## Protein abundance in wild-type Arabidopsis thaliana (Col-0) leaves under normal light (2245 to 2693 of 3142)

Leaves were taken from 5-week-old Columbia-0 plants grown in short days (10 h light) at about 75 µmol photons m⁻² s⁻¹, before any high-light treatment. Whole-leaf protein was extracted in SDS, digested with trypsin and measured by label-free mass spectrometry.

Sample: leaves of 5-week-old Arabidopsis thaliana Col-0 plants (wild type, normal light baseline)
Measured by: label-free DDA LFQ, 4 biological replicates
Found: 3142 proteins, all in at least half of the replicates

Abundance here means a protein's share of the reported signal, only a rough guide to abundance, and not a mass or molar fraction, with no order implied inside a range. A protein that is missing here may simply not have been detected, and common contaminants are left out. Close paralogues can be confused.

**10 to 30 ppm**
AGO4 Protein argonaute 4
AIR9 187-kDa microtubule-associated protein AIR9
At1g15730 At1g15730/F7H2_7
AT1G20225
At1g22750 Transmembrane protein
At1g26550 Peptidyl-prolyl cis-trans isomerase
At1g29350 RNA polymerase II degradation factor-like protein (DUF1296)
AT1G29920
At1g33810 Uncharacterized protein
AT1G36390
At1g44920 T12C22.21 protein
At1g52780 RING-type E3 ubiquitin transferase
At1g61730 Probable transcription factor At1g61730
At1g64710 Alcohol dehydrogenase-like 4
At1g66940 non-specific serine/threonine protein kinase
At1g67680 Signal recognition particle subunit SRP72
At1g69250 Uncharacterized protein
At1g73180 Eukaryotic translation initiation factor 2A
At1g74640 Alpha/beta-Hydrolases superfamily protein
At1g77122 At1g77122
At2g21385 Uncharacterized protein
At2g32600 At2g32600/T26B15.16
At2g35800 EF-hand domain-containing protein
At2g36410 Expressed protein
At2g40730 CTEXP
At2g41040 Uncharacterized methyltransferase At2g41040, chloroplastic
At2g43180 Phosphoenolpyruvate carboxylase family protein
At3g03920 Putative H/ACA ribonucleoprotein complex subunit 1-like protein 1
At3g03980 NADPH-dependent aldehyde reductase-like protein, chloroplastic
At3g07470 DUF538 family protein
AT3G11070
At3g15020 Malate dehydrogenase 2, mitochondrial
At3g15110 At3g15110
AT3G15690
At3g17930 DAC
At3g19320 Leucine-rich repeat (LRR) family protein
At3g46630 Uncharacterized protein
At3g51140 DnaJ (DUF3353)
At3g59020 Importin beta-like SAD2 homolog
AT3G59870
At4g01883 Coenzyme Q-binding protein COQ10 START domain-containing protein
At4g11175 Translation initiation factor IF-1, chloroplastic
At4g13350 Uncharacterized protein AT4g13350
AT4G16530
AT4G17100
At4g26870 Aspartate--tRNA ligase 1, cytoplasmic
At4g29490 Xaa-Pro dipeptidase
At4g38690 (thale cress) hypothetical protein
At5g03430 FAD synthase
At5g07340 Calnexin homolog 2
At5g11330 FAD-binding domain-containing protein
At5g61510 Probable quinone oxidoreductase
At5g64270 Nuclear protein-like
BIP1 Heat shock 70 kDa protein BIP1
BSK7 Serine/threonine-protein kinase BSK7
CCB3 Protein COFACTOR ASSEMBLY OF COMPLEX C SUBUNIT B CCB3, chloroplastic
CESA1 Cellulose synthase A catalytic subunit 1 [UDP-forming]
CGLD27 Protein CONSERVED IN THE GREEN LINEAGE AND DIATOMS 27, chloroplastic
CRK10 Cysteine-rich receptor-like protein kinase 10
CRT3 Calreticulin-3
CSI1 Protein CELLULOSE SYNTHASE INTERACTIVE 1
CXE5 Probable carboxylesterase 5
DRP1C Phragmoplastin DRP1C
EIF2A Eukaryotic translation initiation factor 2 subunit alpha
ELF5A-3 Eukaryotic translation initiation factor 5A-3
ELI5 Phenylacetaldehyde synthase
FKBP16-1 Peptidyl-prolyl cis-trans isomerase FKBP16-1, chloroplastic
FRO1 NADH dehydrogenase [ubiquinone] iron-sulfur protein 4, mitochondrial
FTSHI5 Probable inactive ATP-dependent zinc metalloprotease FTSHI 5, chloroplastic
GRXC1 Glutaredoxin-C1
GRXC5 Glutaredoxin-C5, chloroplastic
GYRBM/GYRBC DNA gyrase subunit B, mitochondrial
HISN2 Histidine biosynthesis bifunctional protein hisIE, chloroplastic
HISN3 1-(5-phosphoribosyl)-5-[(5-phosphoribosylamino)methylideneamino] imidazole-4-carboxamide isomerase HISN3, chloroplastic
HISN7 Bifunctional phosphatase IMPL2, chloroplastic
HST Shikimate O-hydroxycinnamoyltransferase
IDH2 Isocitrate dehydrogenase [NAD] regulatory subunit 2, mitochondrial
IMPA4 Importin subunit alpha-4
ISA1 Isoamylase 1, chloroplastic
KOR Endoglucanase 25
LTD Protein LHCP TRANSLOCATION DEFECT
LTO1 Thiol-disulfide oxidoreductase LTO1
MCTP6 Multiple C2 domain and transmembrane region protein 6
MES3 Methylesterase 3
MGD1 Monogalactosyldiacylglycerol synthase 1, chloroplastic
MLP28 MLP-like protein 28
MTERF4 Transcription termination factor MTERF4, chloroplastic
ND1 NADH-ubiquinone oxidoreductase chain 1
NEET CDGSH iron-sulfur domain-containing protein NEET
NPF8.1 Protein NRT1/ PTR FAMILY 8.1
NSP1 Thiohydroximate-O-sulfate sulfur/sulfate-lyase (nitrile-forming) NSP1
OVA7 Serine--tRNA ligase, chloroplastic/mitochondrial
PANK2 Pantothenate kinase 2
PBB1 Proteasome subunit beta type-7-A
PCR1 Protein PLANT CADMIUM RESISTANCE 1
PDIL1-6 Protein disulfide isomerase-like 1-6
PERK1 Proline-rich receptor-like protein kinase PERK1
PFK1 ATP-dependent 6-phosphofructokinase 1
PH1 Pleckstrin homology domain-containing protein 1
PHB2 Prohibitin-2, mitochondrial
PMRT15 Protein arginine N-methyltransferase 1.5
PP2A1/PP2A2 Serine/threonine-protein phosphatase PP2A-1 catalytic subunit
PSL4 Glucosidase 2 subunit beta
PTAC14 Protein PLASTID TRANSCRIPTIONALLY ACTIVE 14
RABA2A Ras-related protein RABA2a
RBP45C Polyadenylate-binding protein RBP45C
RE Protein RETICULATA, chloroplastic
RFNR2 Ferredoxin--NADP reductase, root isozyme 2, chloroplastic
RPL17B Large ribosomal subunit protein uL22y
RPL32B Large ribosomal subunit protein eL32y
RPL38A Large ribosomal subunit protein eL38z/eL38y
RPN9A 26S proteasome non-ATPase regulatory subunit 13 homolog A
rps14 Small ribosomal subunit protein uS14c
SCPL26 Serine carboxypeptidase-like 26
SCPL35 Serine carboxypeptidase-like 35
SKL1 Probable inactive shikimate kinase like 1, chloroplastic
SPS4 Sucrose-phosphate synthase 4
SSL10 Protein STRICTOSIDINE SYNTHASE-LIKE 10
TAF15B Transcription initiation factor TFIID subunit 15b
TIM23-2 Mitochondrial import inner membrane translocase subunit TIM23-2
TMN8 Transmembrane 9 superfamily member 8
TPLATE Protein TPLATE
TPS1 Alpha,alpha-trehalose-phosphate synthase [UDP-forming] 1
TRX5 Thioredoxin H5
UEV1C Ubiquitin-conjugating enzyme E2 variant 1C
UPF1 Regulator of nonsense transcripts 1 homolog
UXS3 UDP-glucuronic acid decarboxylase 3
VHA-B1 V-type proton ATPase subunit B1
VHA-d1 V-type proton ATPase subunit d1

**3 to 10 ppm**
ABCC1 ABC transporter C family member 1
ABCG11 ABC transporter G family member 11
ABCG7 ABC transporter G family member 7
ACA1 Alpha carbonic anhydrase 1, chloroplastic
ACX1 Peroxisomal acyl-coenzyme A oxidase 1
AGD5 ADP-ribosylation factor GTPase-activating protein AGD5
AGD7 ADP-ribosylation factor GTPase-activating protein AGD7
AGD8 Probable ADP-ribosylation factor GTPase-activating protein AGD8
AHB2 Anaerobic nitrite reductase AHB2
AIG2LB AIG2-like protein B
AK2 Aspartokinase 2, chloroplastic
ALB4 ALBINO3-like protein 1, chloroplastic
AMPD AMP deaminase
AMT1-1 Ammonium transporter 1 member 1
APK1 Adenylyl-sulfate kinase 1, chloroplastic
ARA1 L-arabinokinase
ARASP Membrane metalloprotease ARASP, chloroplastic
ARASP2 Probable membrane metalloprotease ARASP2, chloroplastic
ARGAH1 Arginase 1, mitochondrial
ASA2 Anthranilate synthase alpha subunit 2, chloroplastic
At1g02080 Uncharacterized protein At1g02080
At1g05320 Uncharacterized protein At1g05320
At1g05350 Ubiquitin-like modifier-activating enzyme 5
AT1G06460
At1g07790 Histone H2B.1
At1g08880/At1g54690 Probable histone H2AXa
AT1G09850
At1g15270 Uncharacterized protein At1g15270
At1g17620 (thale cress) hypothetical protein
At1g18270 Ketose-bisphosphate aldolase class-II family protein
At1g21350 At1g21350
At1g21500 (thale cress) hypothetical protein
At1g21630 Calcium-binding EF hand family protein
At1g22850 (thale cress) hypothetical protein
At1g23180 ARM repeat superfamily protein
AT1G25570
At1g26460 Pentatricopeptide repeat-containing protein At1g26460, mitochondrial
AT1G29250
At1g30910 MOSC domain-containing protein
At1g32160 At1g32160/F3C3_6
At1g33680 KH domain-containing protein
At1g35420 Carboxymethylenebutenolidase homolog
At1g36730 Probable eukaryotic translation initiation factor 5-1
AT1G48860
AT1G49670
AT1G51400
At1g55090 Glutamine-dependent NAD(+) synthetase
At1g66100 Probable thionin-2.4
AT1G70200
At1g75220 Sugar transporter ERD6-like 6
At1g75460 ATP-dependent protease La (LON) domain protein
At1g77670 At1g77670
At1g77710 Ubiquitin-fold modifier 1
At1g78915 At1g78915
At2g03640 At2g03640
At2g24580 Probable sarcosine oxidase
At2g26230 Uricase
At2g27290 At2g27290
At2g28790 Pathogenesis-related thaumatin superfamily protein
At2g29320 Tropinone reductase homolog At2g29320
AT2G32090
At2g33255 Haloacid dehalogenase-like hydrolase domain-containing protein At2g33255
At2g33600 CRL2
At2g34810 Berberine bridge enzyme-like 16
At2g39670 Radical SAM superfamily protein
At2g42975 (thale cress) hypothetical protein
At2g43630 Nucleusenvelope protein
At2g44230 At2g44230/F4I1.4
At2g44760 Dihydroorotate dehydrogenase (DUF3598)
At2g44870 Expressed protein
At2g45640 Histone deacetylase complex subunit SAP18
At2g47060 Probable receptor-like protein kinase At2g47060
At3g01590 glucose-6-phosphate 1-epimerase
At3g02420 AT3g02420/F16B3_5
At3g07320 glucan endo-1,3-beta-D-glucosidase
At3g10840 Alpha/beta-Hydrolases superfamily protein
AT3G11450
At3g11560 Uncharacterized protein At3g11560
At3g15980 Coatomer subunit beta'-3
At3g25150 AT3g25150/MJL12_9
At3g27570 AT3g27570/MMJ24_12
AT3G46430
At3g51000 soluble epoxide hydrolase
At3g51660 LS1-like protein
AT3G52230
At3g56290 GATA-type transcription activator N-terminal domain-containing protein
At3g57990 Uncharacterized protein
At3g59840 Allyl alcohol dehydrogenase-like protein
At3g62010 Metal ion-binding protein
At4g02860 Uncharacterized protein At4g02860
At4g10000 Thioredoxin family protein
At4g14930 (thale cress) hypothetical protein
AT4G16060
At4g24330 At4g24330
At4g24350 Phosphorylase superfamily protein
At4g27640 AT4G27640 protein
At4g29670 Thioredoxin-like 2-2, chloroplastic
At4g33360 Uncharacterized protein At4g33360
At4g36945 PI-PLC X domain-containing protein At5g67130
At5g04710 aspartyl aminopeptidase
At5g05200 Uncharacterized aarF domain-containing protein kinase At5g05200, chloroplastic
At5g05400 Putative disease resistance protein At5g05400
AT5G08570
AT5G11720
At5g11900 Translation machinery-associated protein 22
At5g14430 Probable methyltransferase PMT9
At5g19485 Translation initiation factor eIF2B subunit gamma
At5g24710 Uncharacterized protein At5g24710
At5g27670 Probable histone H2A.5
AT5G38530
At5g39590 (thale cress) hypothetical protein
At5g48790 LOW PSII ACCUMULATION protein (DUF1995)
At5g49555 Pyridine nucleotide-disulfide oxidoreductase domain-containing protein 2
At5g52320 CYP96A4
At5g57040 VOC domain-containing protein
At5g58770 Dehydrodolichyl diphosphate synthase 2
AT5G63620
At5g65750 2-oxoglutarate dehydrogenase, E1 component
At5g65950 Uncharacterized protein At5g65950
AT5G66920
BAM1 Beta-amylase 1, chloroplastic
BETAA-AD Beta-adaptin-like protein A
BGAL2 Beta-galactosidase 2
BGLU16 Beta-glucosidase 16
BON2 Protein BONZAI 2
BSK2 Serine/threonine-protein kinase BSK2
BXL6 Probable beta-D-xylosidase 6
CALS9 Callose synthase 9
CAND7 Protein CANDIDATE G-PROTEIN COUPLED RECEPTOR 7
CBSCBS2 SNF1-related protein kinase regulatory subunit gamma-1-like
CBSCBSPB3 CBS domain-containing protein CBSCBSPB3
CCS1 Cytochrome c biogenesis protein CCS1, chloroplastic
CCT6A T-complex protein 1 subunit zeta 1
CCT6B T-complex protein 1 subunit zeta 2
CDC5 Cell division cycle 5-like protein
CIPK26 CBL-interacting serine/threonine-protein kinase 26
CLPD Chaperone protein ClpD, chloroplastic
CLPP2 ATP-dependent Clp protease proteolytic subunit 2, mitochondrial
CLPX1 CLP protease regulatory subunit CLPX1, mitochondrial
CML14 Probable calcium-binding protein CML14
CPK9 Calcium-dependent protein kinase 9
CPN60B3 Chaperonin 60 subunit beta 3, chloroplastic
CPSF160 Cleavage and polyadenylation specificity factor subunit 1
CPSF73-I Cleavage and polyadenylation specificity factor subunit 3-I
CRK9 Putative cysteine-rich receptor-like protein kinase 9
CSE Caffeoylshikimate esterase
CSP1 Cold shock protein 1
CSP3 Cold shock domain-containing protein 3
CuAOzeta Amine oxidase [copper-containing] zeta, peroxisomal
CUL1 Cullin-1
CYCLASE1 Cyclase-like protein 1
CYP21-4 Peptidyl-prolyl cis-trans isomerase CYP21-4
CYS4 Cysteine proteinase inhibitor 4
CYSD1 Bifunctional L-3-cyanoalanine synthase/cysteine synthase D1
DCL Protein DCL homolog, chloroplastic
DCR BAHD acyltransferase DCR
DEK2 DEK domain-containing chromatin-associated protein 2
DHDPS2 4-hydroxy-tetrahydrodipicolinate synthase 2, chloroplastic
EGY1 Probable zinc metalloprotease EGY1, chloroplastic
EHD1 EH domain-containing protein 1
EIF4G Eukaryotic translation initiation factor 4G
EPSIN2 Clathrin interactor EPSIN 2
ETFA Electron transfer flavoprotein subunit alpha, mitochondrial
EXPA6 Expansin-A6
FD3 Ferredoxin-3, chloroplastic
FER1 Ferritin-1, chloroplastic
FIP1 GEM-like protein 1
FIS1A Mitochondrial fission 1 protein A
FKBP15-1 Peptidyl-prolyl cis-trans isomerase FKBP15-1
FLOT1/FLOT2 Flotillin-like protein 1
FLR1 Leucine-rich repeat protein FLOR 1
FTSH12 ATP-dependent zinc metalloprotease FTSH 12, chloroplastic
FTSH9 ATP-dependent zinc metalloprotease FTSH 9, chloroplastic
FTSHI1 Probable inactive ATP-dependent zinc metalloprotease FTSHI 1, chloroplastic
FTSHI4 Probable inactive ATP-dependent zinc metalloprotease FTSHI 4, chloroplastic
FUC95A Alpha-L-fucosidase 2
GAMMACAL2 Gamma carbonic anhydrase-like 2, mitochondrial
GAUT1 Polygalacturonate 4-alpha-galacturonosyltransferase
GC6 Golgin candidate 6
GEM GLABRA2 expression modulator
GLP10 Germin-like protein subfamily 2 member 4
GLTP1 Glycolipid transfer protein 1
GLX2-4 Probable hydroxyacylglutathione hydrolase 2, chloroplastic
GNAT8 GCN5-related N-acetyltransferase 8
GPP2 (DL)-glycerol-3-phosphatase 2
GRP3S Glycine-rich protein 3 short isoform
GRXS12 Monothiol glutaredoxin-S12, chloroplastic
GSNAP Gamma-soluble NSF attachment protein
HAG2 Histone acetyltransferase type B catalytic subunit
HIPL1 HIPL1 protein
HPAT1 Hydroxyproline O-arabinosyltransferase 1
HTH Protein HOTHEAD
ICR5 Interactor of constitutive active ROPs 5
IGMT4 Indole glucosinolate O-methyltransferase 4
IJ Protein Iojap, chloroplastic
ILL4 IAA-amino acid hydrolase ILR1-like 4
IPMS2 2-isopropylmalate synthase 2, chloroplastic
IPP1 Isopentenyl-diphosphate Delta-isomerase I, chloroplastic
IPUT1 Inositol phosphorylceramide glucuronosyltransferase 1
IQD32 Protein IQ-DOMAIN 32
IVD Isovaleryl-CoA dehydrogenase, mitochondrial
KEA2 K(+) efflux antiporter 2, chloroplastic
LACS1 Long chain acyl-CoA synthetase 1
LCY1 Lycopene beta cyclase, chloroplastic
LHCA5 Photosystem I chlorophyll a/b-binding protein 5, chloroplastic
LKHA4 Leucine aminopeptidase
LPA2 Protein LPA2
LTPG13/LTPG14 Non-specific lipid transfer protein GPI-anchored 13
MBD11 Methyl-CpG-binding domain-containing protein 11
MCCA Methylcrotonoyl-CoA carboxylase subunit alpha, mitochondrial
MEE40 Pentatricopeptide repeat-containing protein At3g53700, chloroplastic
MES10 Methylesterase 10
MRF1 MA3 DOMAIN-CONTAINING TRANSLATION REGULATORY FACTOR 1
MRL1 Pentatricopeptide repeat-containing protein MRL1, chloroplastic
MURE UDP-N-acetylmuramoyl-L-alanyl-D-glutamate--2,6-diaminopimelate ligase MurE homolog, chloroplastic
NADK2 NAD kinase 2, chloroplastic
NBP35 Cytosolic Fe-S cluster assembly factor NBP35
NCA1 Protein NCA1
NPF6.4 Protein NRT1/ PTR FAMILY 6.4
NUDT20 Nudix hydrolase 20, chloroplastic
NUDT7 Nudix hydrolase 7
P2 NADP-dependent alkenal double bond reductase P2
PAA2 Copper-transporting ATPase PAA2, chloroplastic
PBC1 Proteasome subunit beta type-3-A
PCNA Proliferating cellular nuclear antigen 1
PCNA2 Proliferating cell nuclear antigen 2
PECT1 Ethanolamine-phosphate cytidylyltransferase
PER22 Peroxidase 22
PGL3 6-phosphogluconolactonase 3, chloroplastic
PIN3 Auxin efflux carrier component 3
PIP2-3 Aquaporin PIP2-3
PLC1 Phosphoinositide phospholipase C 1
PLDGAMMA1 Phospholipase D gamma 1
PME61 Probable pectinesterase/pectinesterase inhibitor 61
PP2AB2 Serine/threonine protein phosphatase 2A 55 kDa regulatory subunit B beta isoform
PPH1 Protein phosphatase 2C 57
PRA1D PRA1 family protein D
PRORP1 Proteinaceous RNase P 1, chloroplastic/mitochondrial
PSAH1 Photosystem I reaction center subunit VI-1, chloroplastic
PSY1 Phytoene synthase 1, chloroplastic
PYD3 Beta-ureidopropionase
PYL1 Abscisic acid receptor PYL1
PYR1 Abscisic acid receptor PYR1
QPT Nicotinate-nucleotide pyrophosphorylase [carboxylating], chloroplastic
QQT2 GPN-loop GTPase QQT2
RABD1 Ras-related protein RABD1
RABE1D Ras-related protein RABE1d
RACK1B Small ribosomal subunit protein RACK1y
RANBP1B Ran-binding protein 1 homolog b
RANBP1C Ran-binding protein 1 homolog c
RBL9 RHOMBOID-like protein 9, chloroplastic
RBP45A Polyadenylate-binding protein RBP45A
RBP47A Polyadenylate-binding protein RBP47A
RBSK Ribokinase
RCE1 NEDD8-conjugating enzyme Ubc12
RD19A Cysteine protease RD19A
RFNR1 Ferredoxin--NADP reductase, root isozyme 1, chloroplastic
RFS6 Probable galactinol--sucrose galactosyltransferase 6
RGTA1 Geranylgeranyl transferase type-2 subunit alpha 1
RH22 DEAD-box ATP-dependent RNA helicase 22
RH6 DEAD-box ATP-dependent RNA helicase 6
RICE1 Protein RISC-INTERACTING CLEARING 3'-5' EXORIBONUCLEASE 1
RIN4 RPM1-interacting protein 4
RLM3 Disease resistance protein RLM3
RNC1 Ribonuclease III domain-containing protein RNC1, chloroplastic
RNU1 U1 small nuclear ribonucleoprotein 70 kDa
RPL18AC Large ribosomal subunit protein eL20x
RPL35D Large ribosomal subunit protein uL29w
RPL36AA Large ribosomal subunit protein eL42z/eL42y
RPN13 26S proteasome regulatory subunit RPN13
RPP1A Large ribosomal subunit protein P1w
RPS26B Small ribosomal subunit protein eS26z
RSZ22 Serine/arginine-rich splicing factor RSZ22
RTNLB2 Reticulon-like protein B2
RTNLB5 Reticulon-like protein B5
SAD2 Importin beta-like SAD2
SBT3.13 Subtilisin-like protease SBT3.13
SCAMP4 Secretory carrier-associated membrane protein 4
SCPL24 Serine carboxypeptidase 24
SE Serrate RNA effector molecule
SK2/SK1 Shikimate kinase 2, chloroplastic
SKIP SNW/SKI-interacting protein
SMXL8 Protein SMAX1-LIKE 8
SPS2 Solanesyl diphosphate synthase 2, chloroplastic
SRFR1 Suppressor of RPS4-RLD 1
SRK2H/SRK2G Serine/threonine-protein kinase SRK2H
SS2 Starch synthase 2, chloroplastic/amyloplastic
SSL3 Protein STRICTOSIDINE SYNTHASE-LIKE 3
STL2P SEC12-like protein 2
SWEET11 Bidirectional sugar transporter SWEET11
SWO1 Protein SWOLLEN 1
SYP51 Syntaxin-51
TATA Sec-independent protein translocase protein TATA, chloroplastic
TBL31 Protein trichome birefringence-like 31
TDX TPR repeat-containing thioredoxin TDX
THA2 Probable low-specificity L-threonine aldolase 2
TMN11 Transmembrane 9 superfamily member 11
TOL9 TOM1-like protein 9
TOM2AH1 Tetraspanin-20
TOP6B DNA topoisomerase 6 subunit B
TPR4 Topless-related protein 4
TRX2 Thioredoxin H2
U2A' U2 small nuclear ribonucleoprotein A'
U2AF65A Splicing factor U2af large subunit A
UBC35 Ubiquitin-conjugating enzyme E2 35
UBP13 Ubiquitin C-terminal hydrolase 13
UCRQ-2/UCRQ-1 Cytochrome b-c1 complex subunit 8-2, mitochondrial
UGD4 UDP-glucose 6-dehydrogenase 4
UGE1 Bifunctional UDP-glucose 4-epimerase and UDP-xylose 4-epimerase 1
UGT71C4 Flavonol 3-O-glucosyltransferase UGT71C4
UGT73C5 UDP-glycosyltransferase 73C5
UGT75D1 UDP-glycosyltransferase 75D1
USP UDP-sugar pyrophosphorylase
UXS4/UXS2 UDP-glucuronic acid decarboxylase 4
VIK Serine/threonine-protein kinase VIK
VIP1 Inositol hexakisphosphate and diphosphoinositol-pentakisphosphate kinase VIP1
VPS20.1 Vacuolar protein sorting-associated protein 20 homolog 1
VPS53 Vacuolar protein sorting-associated protein 53 A
YBEY Endoribonuclease YBEY, chloroplastic
ycf3 Photosystem I assembly protein Ycf3